## Mela (Gag-pro-pol polyprotein), Mus musculus

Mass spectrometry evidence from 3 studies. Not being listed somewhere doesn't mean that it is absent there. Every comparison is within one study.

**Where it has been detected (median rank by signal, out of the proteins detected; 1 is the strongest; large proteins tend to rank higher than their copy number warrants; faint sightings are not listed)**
ML-1 cells  #94 of 7000 (1 study)
RAW264.7 cells (Mus musculus with Streptococcus suis)  #360 of 2800 (1 study)

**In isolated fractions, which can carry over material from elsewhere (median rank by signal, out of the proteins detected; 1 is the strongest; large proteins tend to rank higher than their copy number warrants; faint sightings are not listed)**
4T1 cells, microvesicles  #49 of 460 (1 study)